**Sssca1, Mammary tumor virus receptor 2, isoform CRA_a, Rattus norvegicus**

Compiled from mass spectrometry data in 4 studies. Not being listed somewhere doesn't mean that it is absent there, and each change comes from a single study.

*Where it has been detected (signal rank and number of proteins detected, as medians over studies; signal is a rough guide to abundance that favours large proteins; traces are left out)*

  spermatids — #1100 of 4200 (1 study)
  spermatocytes — #1300 of 4300 (1 study)
  Sertoli cells — #1700 of 4400 (1 study)
  right atrium — #3500 of 5700 (1 study)
  left ventricle — #3400 of 5400 (1 study)
  right ventricle — #3400 of 5300 (1 study)
  cardiomyocytes — #3500 of 5500 (1 study)
  left atrium — #3600 of 5600 (1 study)
  heart — #4600 of 6700 (1 study)